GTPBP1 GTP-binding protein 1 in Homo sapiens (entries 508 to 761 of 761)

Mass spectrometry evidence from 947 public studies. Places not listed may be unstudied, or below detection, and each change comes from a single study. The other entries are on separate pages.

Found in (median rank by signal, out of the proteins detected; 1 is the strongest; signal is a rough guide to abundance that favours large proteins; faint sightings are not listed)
- pheochromocytoma cells; no. 2400 of 3600 (1 study)
- CaOV3 cells; no. 2900 of 5000 (1 study)
- HK-2 cells (Homo sapiens with Severe acute respiratory syndrome coronavirus 2); no. 2700 of 4300 (1 study)
- synovial fibroblasts; no. 3100 of 6000 (1 study)
- 2-cell embryo; no. 3200 of 6100 (1 study)
- hematopoietic stem cells; no. 2400 of 3500 (1 study)
- craniopharyngioma; no. 2900 of 5300 (1 study)
- QH cells; no. 2400 of 3500 (1 study)
- SKOV3-IP1 cells; no. 3200 of 6300 (1 study)
- foreskin fibroblasts; no. 3500 of 7200 (1 study)
- pancreas; no. 3300 of 6300 (2 studies)
- BT-474 cells; no. 3100 of 5800 (4 studies, 2700 to 4500)
- MM6 cells; no. 3200 of 5900 (1 study)
- kidney tubulointerstitium; no. 3400 of 6800 (1 study)
- Huh7 cells (Homo sapiens with SARS coronavirus); no. 3300 of 6500 (1 study)
- KURAMOCHI cells; no. 2900 of 5100 (1 study)
- SK-BR-3 cells; no. 3100 of 5700 (2 studies, 2800 to 3500)
- SNU-387 cells; no. 3300 of 6300 (2 studies, 3200 to 3400)
- HFFF-TERT fibroblasts (Homo sapiens with human cytomegalovirus); no. 3200 of 5800 (1 study)
- MDA-MB-231-LM2 cells; no. 3100 of 5600 (1 study)
- myocardium; no. 3200 of 6000 (1 study)
- meibomian gland carcinoma cells; no. 2600 of 3800 (1 study)
- ERα-CALUX cells; no. 2900 of 4700 (1 study)
- IMR-90 cells; no. 3600 of 7500 (1 study)
- KM12SM cells; no. 3400 of 6700 (1 study)
- HT-29 cells; no. 3600 of 7500 (5 studies, 2400 to 4400)
- T47D cells; no. 3100 of 5600 (5 studies, 1500 to 3700)
- thyroid gland; no. 2700 of 4100 (2 studies)
- U-87 MG cells; no. 3700 of 7900 (2 studies, 3600 to 3900)
- premotor cortex; no. 2600 of 3700 (1 study)
- left ventricle; no. 3200 of 5600 (4 studies, 2600 to 3600)
- sperm; no. 3000 of 5000 (3 studies, 1300 to 3300)
- astrocytes (Homo sapiens with Human immunodeficiency virus 1 with Severe acute respiratory syndrome coronavirus 2); no. 3200 of 5600 (1 study)
- RPTEC/TERT1 cells; no. 2700 of 4000 (1 study)
- SW620 cells; no. 3500 of 6800 (3 studies, 1500 to 3800)
- urothelial tumor cells; no. 2600 of 3700 (1 study)
- ES-2 cells; no. 3000 of 4800 (1 study)
- A549 cells (Homo sapiens with Influenza A virus); no. 4000 of 8800 (2 studies, 4000 to 4100)
- skin-derived mast cells; no. 2800 of 4100 (1 study)
- esophagus; no. 3300 of 5900 (2 studies, 3000 to 3700)
- A-498 cells; no. 3700 of 7400 (1 study)
- bone marrow mesenchymal stromal cells; no. 3300 of 5800 (1 study)
- jejunal mucosa; no. 3500 of 6400 (1 study)
- left atrium; no. 3200 of 5300 (1 study)
- liver; no. 3700 of 7000 (3 studies, 3100 to 4100)
- LPS141 cells; no. 3600 of 6600 (1 study)
- urinary bladder; no. 3000 of 4600 (1 study)
- HPNE cells; no. 3100 of 4900 (1 study)
- liver sinusoidal endothelial cells; no. 3700 of 6800 (1 study)
- colon; no. 3000 of 4400 (5 studies, 1300 to 3500)
- valve interstitial cells; no. 3900 of 7600 (1 study)
- HPAF-II cells; no. 3200 of 4900 (1 study)
- IGROV1 cells; no. 3300 of 5200 (1 study)
- coronary artery endothelial cells; no. 3100 of 4800 (2 studies, 3100 to 3200)
- kidney; no. 3600 of 6400 (1 study)
- BT-549 cells; no. 3800 of 7000 (3 studies, 2600 to 3900)
- EA.hy926 cells; no. 4100 of 7900 (2 studies, 3200 to 4900)
- cerebral cortex; no. 3400 of 5600 (3 studies, 2800 to 3600)
- MCF-7 cells; no. 4000 of 7600 (12 studies, middle half 3500 to 4100)
- OVSAHO cells; no. 3200 of 5000 (1 study)
- breast; no. 3700 of 6600 (2 studies, 2600 to 4900)
- NCI-H292 cells; no. 3600 of 6000 (1 study)
- A549 cells (Homo sapiens with Simian adenovirus Y25 with Severe acute respiratory syndrome coronavirus 2); no. 3700 of 6400 (1 study)
- GAMG cells; no. 3900 of 7000 (2 studies, 3500 to 4200)
- myotubes; no. 3200 of 4800 (1 study)
- jejunal enterocytes; no. 3600 of 6200 (1 study)
- fibroblasts (Homo sapiens with Human betaherpesvirus 5); no. 3900 of 6900 (1 study)
- A375R cells; no. 3500 of 5600 (1 study)
- testis; no. 3600 of 5700 (1 study)
- AML blasts; no. 3600 of 5800 (2 studies, 2800 to 4400)
- colon cancer cells; no. 3700 of 6100 (1 study)
- high-grade glioma; no. 3200 of 4600 (1 study)
- DKFZ-BT40 cells; no. 3600 of 5600 (1 study)
- KYSE-270 cells; no. 4300 of 8300 (1 study)
- OECM-1 cells; no. 3900 of 6700 (1 study)
- kidney tubular epithelial cells; no. 4600 of 9200 (1 study)
- hepatic stellate cells; no. 3900 of 6400 (1 study)
- DU145 cells; no. 3800 of 6200 (2 studies, 3400 to 4200)
- A549 cells; no. 4200 of 7500 (14 studies, middle half 3800 to 4700)
- BT-20 cells; no. 4400 of 8100 (1 study)
- induced hepatocytes; no. 3800 of 5900 (1 study)
- temporal cortex; no. 3600 of 5300 (1 study)
- OVCAR-3 cells; no. 4600 of 8700 (2 studies, 4500 to 4700)
- gastric cancer cell lines; no. 4300 of 7500 (1 study)
- JHOC-5 cells; no. 4200 of 6900 (2 studies, 3500 to 4900)
- NCI-H2030 cells; no. 4100 of 6200 (1 study)
- thoracic aorta; no. 4300 of 6800 (1 study)
- RCC4 cells; no. 4300 of 6300 (1 study)
- MCF7 and T47D cells; no. 4700 of 7400 (1 study)
- MFM223 and MDA-MB-231 cells; no. 4700 of 6900 (1 study)
- EBC-1 cells; no. 4900 of 7100 (1 study)

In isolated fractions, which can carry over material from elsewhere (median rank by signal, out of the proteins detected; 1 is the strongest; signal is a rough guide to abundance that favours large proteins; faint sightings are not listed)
- fibroblasts, cytosol (Homo sapiens with Murine respirovirus); no. 960 of 5900 (1 study)
- fetal cortex cerebroids, insoluble extracellular matrix fraction; no. 680 of 2500 (1 study)
- fibroblasts, cytosol; no. 1100 of 6100 (1 study)
- HEK293T cells, REEP5-positive ER membrane vesicles; no. 940 of 3700 (1 study)
- HEK293 cells, cytosol; no. 1000 of 3500 (1 study)
- NGP cells, plasma membrane; no. 1300 of 5500 (1 study)
- HEK293F cells, cytoplasm; no. 1500 of 5700 (1 study)
- rhabdomyosarcoma cells, membranes; no. 1300 of 4500 (1 study)
- metastatic melanoma tissue, extracellular vesicles; no. 1600 of 6000 (1 study)
- HBEC34-KT cells, culture medium; no. 1500 of 5000 (1 study)
- LAPC-4 cells, extracellular vesicles; no. 1600 of 5600 (1 study)
- HEK293T cells, microsomes; no. 1800 of 6400 (1 study)
- angular gyrus, sarkosyl-insoluble fraction; no. 2000 of 7500 (1 study)
- engineered vascular tissue, ECM-enriched extract (guanidine); no. 2200 of 7800 (1 study)

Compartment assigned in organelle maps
- nucleus (UniProt gives cytoplasm); U2OS cells, THP-1 cells, CFBE41o- cells

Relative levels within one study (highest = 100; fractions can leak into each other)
- HCC1143 cells 100, MDA-MB-157 cells 82, CAL-51 cells 78, SUM149PT cells 72, down to MCF7 cells 47
- embryoid bodies 100, induced pluripotent stem cells 89, foreskin fibroblasts 54
- induced pluripotent stem cells 100, RKO cells 51, HT-29 cells 45
- SET-2 cells 100, KG-1a cells 64, KG-1 cells 64, HL-60 cells 64, down to MM6 cells 26
- COR-L24 cells 100, TT cells 41, SU.86.86 cells 30, KYSE-270 cells 12
- embryonic stem cells 100, 2102Ep cells 23
- HEK293T cells 100, CAL-33 cells 66, Jurkat cells 62, SK-N-AS cells 22
- HEK293T cells 100, RPE1 cells 52, U2OS cells 43, HCT116 cells 37
- HepG2 cells 100, HuH-6 cells 91, Hep3B cells 79, SNU-387 cells 74, down to HuH-1 cells 23
- SK-MEL-2 cells 100, K562 cells 92, Jurkat cells 83, LPS141 cells 71, down to MCF7 cells 29
- SW1990 cells 100, HPAC cells 62, MIA PaCa-2 cells 43, AsPC-1 cells 38, down to PANC-1 cells 23
- HepG2 cells 100, Huh-6 cells 91, Hep3B cells 79, SNU-387 cells 73, down to HuH-1 cells 23
- NBL-S cells 100, SH-SY5Y cells 50, NLF cells 49
- bone marrow reticulocytes 100, reticulocytes 32

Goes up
- human 22Rv1 prostate cancer cells vs human RWPE-1 benign prostate epithelial cells | 22Rv1 prostate cancer cells vs benign RWPE-1 cells, both in MEM | 1.7-fold (n=3)
- human A549 cells | NS1 G184R vs NS1 G184 virus (dsRNA-binding mutant, F103/M106 background) | 1.7-fold (n=6)
- human A549 lung epithelial cells carrying an ISG15-promoter Renilla reporter (AIR cells) | IFN-beta deltaS13 10x vs mock | 1.7-fold (n=3)
- human stem cell-derived lung alveolar type II epithelial cells | nsp15 H235A EndoU mutant vs wild-type SARS-CoV-2 (72 h) | 1.5-fold (n=3)
- human stem cell-derived lung alveolar type II epithelial cells | nsp15 K290A EndoU mutant vs wild-type SARS-CoV-2 (72 h) | 1.7-fold (n=3)
- human bone marrow reticulocytes vs human circulating reticulocytes isolated from peripheral blood | bone marrow (immature) reticulocytes vs circulating reticulocytes | 2.8-fold (n=4)
- human Calu-3 cells | SARS-CoV-2 infection (24 h) vs mock | 1.5-fold (n=3)
- extracellular vesicles isolated from the interstitium of human colon tissue | colon tumour vs non-tumour mucosa | 1.9-fold (n=10)
- colorectal cancer patient-derived organoid cells expanded in culture | interferon gamma (600 ng/ml, 48 h) vs DMSO vehicle control | 1.9-fold (n=3)
- human Flp-In T-REx HEK293 cells inducibly expressing V5-FLAG-tagged GCase or empty vector | E326K GCase overexpression vs empty vector | 1.4-fold (n=2)
- human Flp-In T-REx HEK293 cells inducibly expressing V5-FLAG-tagged GCase or empty vector | L444P GCase overexpression vs empty vector | 1.4-fold (n=2)
- human embryonic stem cell-derived skeletal muscle myotubes (GENEA016 line) differentiated in culture | testosterone, follistatin and myokine cocktail combined vs untreated | 1.7-fold (n=3)
- human HFF-1 foreskin fibroblasts | HCMV infection (48 h) vs mock, in ZAP knockout cells | 1.8-fold (n=4)
- human HT-29 colorectal adenocarcinoma cells | 50 µM mitragynine (24 h) vs DMSO vehicle | 1.6-fold (n=5)
- human induced pluripotent stem cells 201B7 vs human dermal fibroblasts HDF1388 in culture | iPSC 201B7 vs parental dermal fibroblasts | 2.3-fold (n=3)
- small extracellular vesicles from the supernatant of human iPSC-derived astrocytes | TNFα and IL-1β stimulation (14 days) vs unstimulated | 2-fold (n=5)
- macrophages differentiated from human induced pluripotent stem cells | IFNγ plus LPS (48 h) vs untreated | quantified only in M1 IFNγ+LPS (n=3)
- macrophages differentiated from human induced pluripotent stem cells | IFNγ plus LPS vs IL-4 (48 h) | quantified only in M1 IFNγ+LPS (n=3)
- immortalized human KM155C25 skeletal muscle satellite cells | differentiation day 4 (96 h) vs proliferating myoblasts (day -1) | 1.4-fold (n=3)
- liver tissue from patients with hepatocellular carcinoma | hepatocellular carcinoma tumor vs adjacent non-tumor tissue | 1.7-fold (n=124)
- formalin-fixed paraffin-embedded liver tissue from patients with hepatocellular carcinoma | lymphocyte-rich hepatocellular carcinoma vs adjacent normal tissue | 1.6-fold (n=13)
- human LUHMES cells differentiated towards neurons in culture | day 15 of differentiation vs day 0, wild type | 2-fold (n=3)
- in vitro polarized macrophages derived from blood monocytes of healthy donors | M1 polarization (LPS + IFN-gamma) vs M2 polarization (IL-4 + IL-13) | 1.9-fold (n=3)
- human NCI-H1944 lung adenocarcinoma cells | IFN-γ (48 h) vs no IFN-γ, both with negative control siRNA | 1.3-fold (n=3)
- human NCI-H1944 lung adenocarcinoma cells | IFN-γ (24 h) vs no IFN-γ, both with PTP4A1 siRNA | 1.4-fold (n=3)
- human NCI-H1944 lung adenocarcinoma cells | IFN-γ (48 h) vs no IFN-γ, both with PTP4A1 siRNA | 1.5-fold (n=3)
- human PC3 prostate cancer cells vs human RWPE-1 benign prostate epithelial cells | PC3 prostate cancer cells vs benign RWPE-1 cells, both in MEM | 1.5-fold (n=3)
- sonicate fluid from arthroplasty components removed at revision surgery from people | periprosthetic joint infection vs non-infectious arthroplasty failure | 3.8-fold (n=24)
- PMA-differentiated human THP-1 macrophages | LPS + IFNγ (48 h) vs PBS control | 2.4-fold (n=4)
- human U-2 OS osteosarcoma cells | CPSF6 knockdown vs non-silencing control, both at 39 °C | 1.5-fold (n=4)

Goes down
- chromatin fraction of human BLaER1 cells | 24 h after induction vs uninduced, both DMSO vehicle | 1.5-fold (n=3)
- brain tissue from human donors | c9+FTLD-TDP vs healthy control | 2.9-fold (n=10)
- human CRL-1620 brain cancer cells | Plasmax vs DMEM culture medium | quantified only in DMEM (n=3)
- embryoid bodies differentiated from human HS980 embryonic stem cells vs human HS980 embryonic stem cells | embryoid body differentiation vs undifferentiated stem cells | 1.3-fold (n=3)
- laser-microdissected epithelial cells from human fallopian tube lesions and high-grade serous carcinoma | STIL vs FOXJ1-negative epithelium | 1.5-fold (n=8)
- laser-microdissected epithelial cells from human fallopian tube lesions and high-grade serous carcinoma | p53 signature vs FOXJ1-negative epithelium | 1.8-fold (n=5)
- laser-microdissected epithelial cells from human fallopian tube lesions and high-grade serous carcinoma | invasive carcinoma vs FOXJ1-negative epithelium | 1.6-fold (n=6)
- human HCT116 colorectal cancer cells | CSC-enriched spheroids in serum-free 3D culture vs adherent parental cells in serum-containing medium | 3.7-fold (n=3)
- human HEK293T cells | cysteine-free medium vs complete medium (24 h) | 1.9-fold (n=4)
- human induced pluripotent stem cells undergoing hepatogenic differentiation | day 12 of hepatogenic differentiation vs day 0 undifferentiated | 3.1-fold (n=4)
- human induced pluripotent stem cells undergoing hepatogenic differentiation | day 12 of HC3X differentiation vs day 0 undifferentiated | 5.4-fold (n=4)
- human HMC3 microglial cells | narciclasine (24 h) vs DMSO | 1.7-fold (n=3)
- human HMC3 microglial cells | Torin2 (24 h) vs DMSO | 1.6-fold (n=3)
- induced hepatocytes differentiated from human iPSCs in culture vs human induced pluripotent stem cells | induced hepatocytes vs iPSCs, both control | 1.5-fold (n=5)
- H9 human embryonic stem cells differentiating into induced neurons by NGN2 induction | day 4 vs day 0 of neuronal differentiation | 1.4-fold (n=2)
- H9 human embryonic stem cells differentiating into induced neurons by NGN2 induction | day 6 vs day 0 of neuronal differentiation | 1.3-fold (n=2)
- H9 human embryonic stem cells differentiating into induced neurons by NGN2 induction | day 8 vs day 0 of neuronal differentiation | 1.4-fold (n=2)
- human iPSC-derived NGN2-induced glial-free excitatory neurons (igNeurons) differentiated from iPSCs | 9 days of differentiation vs undifferentiated iPSCs | 1.8-fold (n=3)
- human iPSC-derived NGN2-induced glial-free excitatory neurons (igNeurons) differentiated from iPSCs | day 40 neurons vs undifferentiated iPSCs | 2-fold (n=3)
- human iPSC-derived endothelial cells vs human induced pluripotent stem cells | iPSC-derived endothelial cells (day 21) vs undifferentiated iPSCs | 2.6-fold (n=3)
- human induced pluripotent stem cells differentiated into keratinocytes in culture | day 17 of differentiation vs day 0 | 2.1-fold (n=5)
- human Ff-I01 iPSCs differentiated into hepatocyte-like cells in 2D culture | day 4 of differentiation vs day 0 iPSCs | 1.6-fold (n=2)
- human Ff-I01 iPSCs differentiated into hepatocyte-like cells in 2D culture | day 7 of differentiation vs day 0 iPSCs | 2.8-fold (n=3)
- human Ff-I01 iPSCs differentiated into hepatocyte-like cells in 2D culture | day 9 of differentiation vs day 0 iPSCs | 2.3-fold (n=3)
- human Ff-I01 iPSCs differentiated into hepatocyte-like cells in 2D culture | day 11 of differentiation vs day 0 iPSCs | 3-fold (n=3); this study has 3 more such comparisons
- human K029A melanoma cells | chronic BRAF-inhibitor resistant vs parental, both DMSO-treated | 2.2-fold (n=3)
- culture medium of human kidney PDGFRβ+ mesenchymal cells | TGF-β1 (96 h) vs untreated | 1.4-fold (n=3)
- human macrophages cultured on type I collagen | M2a vs M1 polarization, both in 2D culture | 2.7-fold (n=2)
- human MCF7 breast cancer cells | STARD7 shRNA knockdown vs control shRNA | 1.9-fold (n=3)
- human MDA-MB-231 triple-negative breast cancer cells | radioresistant vs parental (radiosensitive) | 2.5-fold (n=3)
- extracellular vesicles secreted by human MOLM-14 acute myeloid leukemia cells | 100 nM crenolanib vs DMSO control | 1.3-fold (n=3)
- extracellular vesicles secreted by human MOLM-14 acute myeloid leukemia cells | 10 nM crenolanib plus 50 nM HPI-1 vs DMSO control | 1.3-fold (n=3)
- formalin-fixed paraffin-embedded pancreas tissue from people | acinar cell carcinoma vs normal | 1.6-fold (n=9)
- pancreatic cells differentiated in vitro from human embryonic stem cell line HUES8 | day 59 duct-like organoids vs day 13 pancreatic progenitors | 1.4-fold (n=3)
- human PaTu-8902 pancreatic cancer cells | 500 nM brequinar (7 days) vs DMSO | 1.4-fold (n=3)
- human PaTu-8902 pancreatic cancer cells | 5 uM brequinar (7 days) vs DMSO | 1.5-fold (n=3)
- laser-microdissected cells from formalin-fixed prostate tissue of a patient with signet ring cell carcinoma | signet ring carcinoma cells vs non-cancerous epithelial cells | 1.9-fold (n=3)
- human SH-SY5Y neuroblastoma cells | FT671 vs DMSO, undifferentiated | 1.7-fold (n=3)
- human SKOV3-IP1 ovarian cancer cells | 500 nM decitabine vs untreated | 1.6-fold (n=3)
- human UM-Chor1 chordoma cells expressing Cas9 | TBXT-inhibiting DARPin D4 vs control DARPin E3_5, both with non-targeting sgRNA | 1.7-fold (n=3)
- human UM-Chor1 chordoma cells expressing Cas9 | TBXT-inhibiting DARPin D4 vs control DARPin E3_5, both with IGFBP3 knockout | 1.6-fold (n=3)

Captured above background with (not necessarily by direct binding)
- StcE E447D mucin pull-downs from human Capan-2 pancreatic cancer cell lysate vs human Capan-2 pancreatic cancer cell lysate | StcE E447D pull-down vs unenriched lysate | 18-fold (n=3)
- immunoprecipitates from cultured human cells | XRN1 pull-down vs GFP pull-down, mock-infected | quantified only in XRN1 mock (n=2)
- immunoprecipitates from cultured human cells | XRN1 pull-down vs GFP pull-down, Sindbis virus-infected | quantified only in XRN1 SINV (n=3)
- tagged-bait pull-downs from human Flp-In T-REx 293 cells | ADAR1 p110 wild-type bait vs GFP control bait, no interferon | 73-fold (n=3)
- tagged-bait pull-downs from human Flp-In T-REx 293 cells | ADAR1 p150 wild-type bait vs GFP control bait, no interferon | 23-fold (n=2)
- tagged-bait pull-downs from human Flp-In T-REx 293 cells | ADAR1 p110 wild-type bait vs GFP control bait, interferon treated | 120-fold (n=3)
- tagged-bait pull-downs from human Flp-In T-REx 293 cells | ADAR1 p150 wild-type bait vs GFP control bait, interferon treated | 35-fold (n=3)
- biotinylated DNA pull-downs from nuclear extracts of human glioblastoma stem cells | IQGAP3 promoter region 1 DNA pull-down vs control pull-down | 6.7-fold (n=2)
- biotinylated DNA pull-downs from nuclear extracts of human glioblastoma stem cells | IQGAP3 promoter region 2 DNA pull-down vs control pull-down | 8-fold (n=2)
- anti-GFP pull-downs from human HEK293 cells expressing ZCCHC4-GFP vs anti-GFP pull-downs from human HEK293 cells expressing GFP | ZCCHC4-GFP pull-down vs GFP alone | 4.1-fold (n=6)
- streptavidin pull-downs of biotinylated proteins from human Flp-In T-REx HEK293 cells | TurboID-SCAPER pull-down vs untagged cells, both with combretastatin A4 | 6.2-fold (n=2)
- pull-downs with recombinant AMP-Rlig1 from lysates of human HEK293 Rlig1-knockout cells vs pull-downs with beads alone from lysates of human HEK293 Rlig1-knockout cells | AMP-Rlig1 pull-down vs bead control, menadione-treated cells | 5-fold (n=3)
- pull-downs with recombinant K57A-Rlig1 from lysates of human HEK293 Rlig1-knockout cells vs pull-downs with beads alone from lysates of human HEK293 Rlig1-knockout cells | K57A-Rlig1 pull-down vs bead control, menadione-treated cells | 2.9-fold (n=3)
- streptavidin pull-downs of biotinylated proteins from human HEK293 Flp-In cells expressing TurboID-RNF10 vs streptavidin pull-downs of biotinylated proteins from human HEK293 Flp-In cells expressing TurboID-eGFP | TurboID-RNF10 (24 h) pull-down vs TurboID-eGFP (6 h induction) pull-down | 4.1-fold (n=3)
- streptavidin pull-downs of biotinylated proteins from human HEK293T cells expressing BirA fusions | BirA-SMN vs BirA alone | 8.3-fold (n=3)
- anti-dsRNA antibody pull-downs from RNase T1-treated human HEK293T cell lysate | K1 anti-dsRNA antibody pull-down vs control, after RNase T1 treatment | quantified only in K1 antibody (n=4)
- anti-FLAG pull-downs from human HEK293T cells | Flag-YTHDC1 pull-down vs empty vector pull-down | 4.6-fold (n=3)
- RNA-binding protein pull-downs from human Jurkat T cells co-incubated with EVs from RBE cells | EV RNA-tagged pull-down vs control, 3 h co-incubation | 9-fold (n=3)
- RNA-binding protein pull-downs from human Jurkat T cells co-incubated with EVs from RBE cells | EV RNA-tagged pull-down vs control, 5 h co-incubation | 5.8-fold (n=3)
- streptavidin pull-downs of biotinylated proteins from human MRC-5/hTERT lung fibroblasts expressing TurboID fusions | STAT1-TurboID vs TurboID-GFP, both with IFN-α2 for 20 min | quantified only in STAT1 20 min (n=3)
- anti-FLAG pull-downs from human SW620 colon cancer cells | Flag-Tet2CD pull-down vs empty vector pull-down | quantified only in SW620 Tet2CD (n=3, technical repeats)
- pull-downs from nuclear and chromatin lysates of human THP-1 cells | CDK11 pull-down vs rabbit IgG, DMSO-treated cells | quantified only in CDK11 DMSO (n=3)
- pull-downs from nuclear and chromatin lysates of human THP-1 cells | CDK11 pull-down vs rabbit IgG, OTS964-treated cells | quantified only in CDK11 OTS964 (n=3)

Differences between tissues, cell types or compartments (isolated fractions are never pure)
- Homo sapiens CD4+ T cells | nucleus vs cytosol, resting cells | 4.1-fold lower (n=3)
- Homo sapiens CD4+ T cells | membrane/organelle fraction vs cytosol, resting cells | 2.8-fold lower (n=3)
- Homo sapiens cultured cells | nucleus vs cytoplasm in mock-infected cells | 1.5-fold lower (n=4)
- Homo sapiens | embryonic stem cells vs foreskin fibroblasts | quantified only in hESCs (n=3)
- Homo sapiens | fibroblasts vs iPSCs | 1.6-fold lower (n=3)
- Homo sapiens foreskin fibroblasts | nuclear vs cytoplasmic fraction, mock-infected | 3.7-fold lower (n=3)
- Homo sapiens HEK293F cells | nuclear fraction vs cytoplasmic fraction | 4.2-fold lower (n=4)
- human HEK293T cells expressing cleavable epitope-tagged SEC61b | microsomes vs cell lysate | 1.4-fold lower (n=3)
- Homo sapiens | HepG2 cells vs PH5CH hepatocytes | 1.7-fold higher (n=3)
- Homo sapiens | HT-29 cells vs iPSCs | 2.2-fold lower (n=3)
- Homo sapiens | Huh-7 Lunet hepatoma cells vs HEK293 cells | 3.2-fold lower (n=4)
- Homo sapiens | HUVECs vs iPSCs | 2.4-fold lower (n=3)
- extracellular vesicles from conditioned medium of human Jurkat cells | 100,000 g pellet vs 10,000 g pellet | 2-fold lower (n=3)
- Homo sapiens | low-density vs normal-density neutrophils, both from G-CSF-treated donors | 3.2-fold lower (n=6)
- Homo sapiens | RKO cells vs iPSCs | 2-fold lower (n=3)

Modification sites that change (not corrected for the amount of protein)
- K243 acetylation (O00178): human HAP1 cells | HDAC3 knockout with catalytically inactive HDAC3 vs wild type | 1.5-fold lower (n=3)
- K466 acetylation (O00178): human HAP1 cells | HDAC3 knockout with catalytically inactive HDAC3 vs wild type | 1.4-fold higher (n=3)
- S12 phosphorylation (O00178): washed blood platelets from healthy adult volunteers | CRP-XL (10 µg/ml, 5 min) vs resting | 1.4-fold lower (n=5)
- S12 phosphorylation (O00178): FACS-sorted erythroid cells from in vitro differentiation of human CD34+ hematopoietic stem and progenitor cells | orthochromatic stage vs polychromatophilic stage | 3.3-fold higher (n=4)
- S12 phosphorylation (O00178): human HaCaT cells | 10% serum (10 min) vs untreated | 310-fold lower (n=4)
- S12 phosphorylation (O00178): human OVCAR5 ovarian cancer cells | cisplatin for 24 h vs untreated, V5 control cells | 2.4-fold higher (n=4)
- S12 phosphorylation (O00178): human RPE1 epithelial cells | DYRK1B-SFB overexpression (doxycycline, 36 h) vs DYRK1B control line | 1.3-fold higher (n=2)
- S12 phosphorylation (O00178): human RPE-1 retinal pigment epithelial cells | DYRK1A(WT)-SFB overexpression vs parental | 2.3-fold higher (n=4)
- S12 phosphorylation (O00178): human RPE-1 retinal pigment epithelial cells | kinase-dead DYRK1A(K188R)-SFB vs wild-type DYRK1A-SFB overexpression | 3.4-fold lower (n=4)
- S24 phosphorylation (O00178): human BE(2)-C MYCN-amplified neuroblastoma cells | vincristine vs untreated | 3.2-fold lower (n=3)
- S24 phosphorylation (O00178): human MDA-MB-231 breast cancer cells | 500 nM HSND80 (4 h) vs DMSO | 2.2-fold lower (n=4)
- S24 phosphorylation (O00178): human MDA-MB-231 breast cancer cells | 500 nM HSND80 (24 h) vs DMSO | 1.9-fold lower (n=4)
- S24 phosphorylation (O00178): human RPE1 epithelial cells | DYRK1B-SFB overexpression (doxycycline, 36 h) vs DYRK1B control line | 1.4-fold lower (n=2)
- S25 phosphorylation (O00178): human MDA-MB-231 breast cancer cells | 500 nM HSND80 (4 h) vs DMSO | 2.5-fold lower (n=4)
- S384 phosphorylation (O00178): human DLD-1 cells | 10% serum (10 min) vs untreated | 7.9-fold higher (n=4)
- S44 and/or S47 phosphorylation (O00178): human HMEC-1 microvascular endothelial cells | cardiac progenitor cell EVs (30 min) vs PBS | 1.7-fold lower (n=3)
- S44 and/or S47 phosphorylation (O00178): differentiated human SGBS adipocytes at day 12 | 2 µM rosiglitazone vs solvent control | 6.2-fold higher (n=4)
- S44 and/or S47 phosphorylation (O00178): differentiated human SGBS adipocytes at day 12 vs human SGBS preadipocytes | differentiated adipocytes (solvent) vs preadipocytes | 2.7-fold lower (n=4)
- S47 phosphorylation (O00178): human SW837 colorectal cancer cells | MRTX1257 (72 h) vs DMSO | 2.5-fold higher (n=4)
- S580 phosphorylation (O00178): human BE(2)-C MYCN-amplified neuroblastoma cells | vincristine vs untreated | 2-fold higher (n=3)
- S580 phosphorylation (O00178): human foreskin fibroblast HFF-1 cells | monkeypox virus infection (24 h) vs mock | 1.6-fold higher (n=5)
- S580 phosphorylation (O00178): human PANC-1 pancreatic carcinoma cells | vvDD-IL2 vaccinia virus infection vs mock | 1.6-fold lower (n=4)
- S580 phosphorylation (O00178): human SW-480 colorectal adenocarcinoma cells | LB-100 (4 µM, 12 h) vs untreated | 2.4-fold higher (n=4)
- S8 phosphorylation (O00178): human HepG2 cells | 10% serum (10 min) vs untreated | 92-fold higher (n=4)
- Y75 phosphorylation (O00178): human SU-DHL-4 cells | additional 10% serum (10 min) vs untreated | 91-fold lower (n=4)